Title: At4g21110 – AT4g21110/F7J7_50, Arabidopsis thaliana

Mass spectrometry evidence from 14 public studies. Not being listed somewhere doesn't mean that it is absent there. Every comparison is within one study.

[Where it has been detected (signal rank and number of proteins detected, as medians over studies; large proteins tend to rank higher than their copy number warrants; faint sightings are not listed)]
• embryo | rank 400 of 1900 (1 study)
• mature pollen | rank 810 of 3700 (1 study)
• seed | rank 1900 of 7800 (1 study)
• whole plant | rank 2700 of 7700 (2 studies, 2000 to 3500)
• seedling | rank 2600 of 6100 (5 studies, 2100 to 4700)

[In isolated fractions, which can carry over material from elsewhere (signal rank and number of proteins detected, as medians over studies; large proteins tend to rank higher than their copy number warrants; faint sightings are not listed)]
• cell suspension culture, soluble fraction | rank 1600 of 6000 (1 study)

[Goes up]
• pNHP2 line vs wild type [leaves of 28-day-old Arabidopsis thaliana plants]: 2× (n=3)
• carbon starvation vs control with carbon [Arabidopsis thaliana Col-0 plants]: 2× (n=4)
• carbon starvation vs control with carbon, in atg5 knockout [Arabidopsis thaliana plants]: 1.7× (n=4)
• carbon starvation vs control with carbon, in atg8 nine-gene mutant [Arabidopsis thaliana plants]: 1.7× (n=4)

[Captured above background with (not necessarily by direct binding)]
• SR45-TurboID vs TurboID-YFP control [streptavidin pull-downs from 10-day-old Arabidopsis thaliana seedlings]: quantified only in SR45-TurboID (n=3)
• ACINUS-VENUS-TurboID pull-down vs YFP-TurboID control pull-down [anti-GFP pull-downs from total extracts of 10-day-old Arabidopsis thaliana seedlings]: 2.9× (n=3)
• ACINUS-VENUS-TurboID pull-down vs YFP-TurboID control pull-down [anti-GFP pull-downs from nucleus-enriched extracts of 10-day-old Arabidopsis thaliana seedlings]: quantified only in ACINUS bait (n=3)